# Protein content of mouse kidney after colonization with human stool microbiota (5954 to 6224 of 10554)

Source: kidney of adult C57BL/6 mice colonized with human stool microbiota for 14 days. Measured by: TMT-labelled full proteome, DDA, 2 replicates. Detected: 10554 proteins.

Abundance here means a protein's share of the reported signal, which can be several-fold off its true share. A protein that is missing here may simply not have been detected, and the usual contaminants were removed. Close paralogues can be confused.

| gene | share (ppm) |
| --- | --- |
| Crbn | 10 |
| Eepd1 | 10 |
| Matn2 | 10 |
| Metap1d | 10 |
| Fen1 | 10 |
| Ankzf1 | 10 |
| Trpm7 | 10 |
| Tsr2 | 10 |
| Clstn3 | 10 |
| Ttc4 | 10 |
| Rpusd3 | 10 |
| Clcnka | 10 |
| Eif4ebp2 | 10 |
| Dnajc24 | 10 |
| Tmem178a | 10 |
| Nol8 | 10 |
| Vps37b | 10 |
| Prr36 | 9.9 |
| Prkci | 9.9 |
| Scg5 | 9.9 |
| Ehmt2 | 9.9 |
| Wipf1 | 9.9 |
| Ptbp2 | 9.9 |
| Wasf3 | 9.9 |
| Gstm4 | 9.9 |
| Dchs1 | 9.9 |
| Mndal | 9.9 |
| Hoxd8 | 9.9 |
| Ccdc50 | 9.9 |
| Mon1b | 9.9 |
| Gar1 | 9.9 |
| Bloc1s3 | 9.9 |
| Pacc1 | 9.9 |
| Med16 | 9.9 |
| Osbpl10 | 9.9 |
| Bloc1s1 | 9.9 |
| Stx6 | 9.9 |
| Kri1 | 9.9 |
| Ldb3 | 9.9 |
| Cdc34 | 9.9 |
| Als2cl | 9.8 |
| Pigo | 9.8 |
| Pltp | 9.8 |
| Srek1 | 9.8 |
| Abhd10 | 9.8 |
| Clec3b | 9.8 |
| Pcdh9 | 9.8 |
| Tbc1d32 | 9.8 |
| Gm56451 | 9.8 |
| Suco | 9.8 |
| Cpne5 | 9.8 |
| Ppwd1 | 9.8 |
| Nrbf2 | 9.8 |
| Cept1 | 9.8 |
| Fgd6 | 9.8 |
| Odc1 | 9.7 |
| Synm | 9.7 |
| Dohh | 9.7 |
| Maged1 | 9.7 |
| Fam241b | 9.7 |
| Ankrd13d | 9.7 |
| Mal2 | 9.7 |
| Slc29a3 | 9.7 |
| Frmpd3 | 9.7 |
| Rasgef1a | 9.7 |
| Pde5a | 9.7 |
| Ift27 | 9.7 |
| Itm2c | 9.7 |
| Mkln1 | 9.7 |
| Sephs1 | 9.7 |
| Mtus2 | 9.7 |
| Fkbpl | 9.7 |
| Slc29a1 | 9.7 |
| Cops7b | 9.7 |
| Plekhg1 | 9.7 |
| Myorg | 9.6 |
| Pid1 | 9.6 |
| Npr2 | 9.6 |
| Mup4 | 9.6 |
| Plscr2 | 9.6 |
| Fdx2 | 9.6 |
| C1galt1c1 | 9.6 |
| Slc25a27 | 9.6 |
| Cntn6 | 9.6 |
| Secisbp2 | 9.6 |
| Ccnt2 | 9.6 |
| Sar1a | 9.6 |
| Samd14 | 9.6 |
| Jakmip1 | 9.6 |
| Clcn4 | 9.6 |
| Rif1 | 9.6 |
| Adam11 | 9.6 |
| Pgpep1 | 9.6 |
| N4bp1 | 9.6 |
| Q922M7 | 9.6 |
| Rrm2b | 9.6 |
| R3hcc1 | 9.6 |
| Wdr45 | 9.5 |
| Irf2bp1 | 9.5 |
| Actl6b | 9.5 |
| Plekhg5 | 9.5 |
| Dstyk | 9.5 |
| Apon | 9.5 |
| Fbxo21 | 9.5 |
| Tmem259 | 9.5 |
| Fsd1l | 9.5 |
| Srcap | 9.5 |
| Dop1a | 9.5 |
| Fbxo7 | 9.5 |
| Parp10 | 9.5 |
| Snupn | 9.5 |
| Bcl7a | 9.5 |
| Mapk9 | 9.5 |
| Tmem141 | 9.5 |
| Plekhb1 | 9.5 |
| Mast3 | 9.5 |
| Gabrd | 9.5 |
| Odf2 | 9.5 |
| Lrrc8b | 9.4 |
| Ano8 | 9.4 |
| Crb3 | 9.4 |
| Hace1 | 9.4 |
| Pex7 | 9.4 |
| Sh3rf1 | 9.4 |
| Sgtb | 9.4 |
| Cebpz | 9.4 |
| Sez6l2 | 9.4 |
| Eif4enif1 | 9.4 |
| Spata2 | 9.4 |
| Tango6 | 9.4 |
| Ift172 | 9.4 |
| Nup43 | 9.4 |
| Tfeb | 9.4 |
| Exosc7 | 9.4 |
| C4bpa | 9.4 |
| Gbp3 | 9.4 |
| Ctso | 9.4 |
| Cys1 | 9.4 |
| Mcm6 | 9.4 |
| Armc9 | 9.4 |
| Arl8b | 9.4 |
| Epdr1 | 9.4 |
| Tmem119 | 9.4 |
| Tox4 | 9.4 |
| Zc3hc1 | 9.4 |
| Akap8l | 9.4 |
| Tusc3 | 9.4 |
| Fem1b | 9.4 |
| Mad2l1 | 9.3 |
| Arl5a | 9.3 |
| Jph1 | 9.3 |
| Lrrtm4 | 9.3 |
| Plbd1 | 9.3 |
| Rusf1 | 9.3 |
| Fbxl15 | 9.3 |
| Osbp2 | 9.3 |
| Ap5m1 | 9.3 |
| Stard13 | 9.3 |
| Mtfmt | 9.3 |
| Xpc | 9.3 |
| Ccnk | 9.3 |
| Snx25 | 9.3 |
| Tsr1 | 9.3 |
| Zfp91 | 9.3 |
| Steep1 | 9.3 |
| Hid1 | 9.3 |
| Cacul1 | 9.3 |
| Pcyox1l | 9.3 |
| Bloc1s6 | 9.3 |
| Mtcl2 | 9.3 |
| Alox12 | 9.3 |
| Mlkl | 9.3 |
| Dhx8 | 9.3 |
| Wdfy2 | 9.3 |
| AW551984 | 9.3 |
| Map4k2 | 9.3 |
| Gemin4 | 9.3 |
| Nt5dc2 | 9.3 |
| Utp6 | 9.3 |
| Ugt1a9 | 9.3 |
| Tle5 | 9.2 |
| Aldh3a1 | 9.2 |
| Zer1 | 9.2 |
| Ap3s2 | 9.2 |
| Casp9 | 9.2 |
| Nphs1 | 9.2 |
| Tmcc2 | 9.2 |
| Igsf3 | 9.2 |
| Cyp2j6 | 9.2 |
| Smim8 | 9.2 |
| Atp13a3 | 9.2 |
| Kdm5c | 9.2 |
| Cdk9 | 9.2 |
| Cfap418 | 9.2 |
| C1ra | 9.2 |
| Mettl3 | 9.2 |
| Zmiz1 | 9.2 |
| Sumo3 | 9.2 |
| Smad2 | 9.2 |
| Atpsckmt | 9.2 |
| Frmd4a | 9.1 |
| Mug2 | 9.1 |
| Tjap1 | 9.1 |
| Tiam2 | 9.1 |
| Cnot4 | 9.1 |
| Ache | 9.1 |
| Il6st | 9.1 |
| Dhps | 9.1 |
| Mrpl52 | 9.1 |
| Ino80 | 9.1 |
| Vps54 | 9.1 |
| Ift70b | 9.1 |
| Slc25a44 | 9.1 |
| Mon1a | 9.1 |
| Unk | 9.1 |
| Pcnx3 | 9.1 |
| Uxs1 | 9.1 |
| Arl6ip1 | 9.1 |
| Fbxo31 | 9.1 |
| Vmp1 | 9.1 |
| Shfl | 9.1 |
| Rapgef6 | 9.1 |
| Tbp | 9.1 |
| Tmem14c | 9.1 |
| Kcnd2 | 9.1 |
| Exosc8 | 9.1 |
| Papln | 9 |
| Smg5 | 9 |
| Fgf1 | 9 |
| Ptpn21 | 9 |
| Tmem120a | 9 |
| Glt28d2 | 9 |
| Irs1 | 9 |
| Taf4 | 9 |
| Gmeb2 | 9 |
| Ppil3 | 9 |
| Atxn3 | 9 |
| Nop9 | 9 |
| Epm2a | 9 |
| Gdpgp1 | 9 |
| Slc16a2 | 9 |
| Slc26a4 | 9 |
| Bche | 9 |
| Txnl4b | 9 |
| Nbn | 9 |
| Sipa1 | 9 |
| Kif3c | 8.9 |
| Dvl3 | 8.9 |
| Trps1 | 8.9 |
| Cyp4f15 | 8.9 |
| Lin7b | 8.9 |
| Adcy8 | 8.9 |
| Marf1 | 8.9 |
| Smug1 | 8.9 |
| Pofut2 | 8.9 |
| Pllp | 8.9 |
| Ccdc88c | 8.9 |
| Masp2 | 8.9 |
| Ephb2 | 8.9 |
| Washc3 | 8.9 |
| Ankrd27 | 8.9 |
| Itga8 | 8.9 |
| Rc3h1 | 8.9 |
| Ahsp | 8.9 |
| Tep1 | 8.8 |
| Prkar1b | 8.8 |
| Pym1 | 8.8 |
| Slc4a3 | 8.8 |
| Psmg2 | 8.8 |
| Mcl1 | 8.8 |
| Acat2 | 8.8 |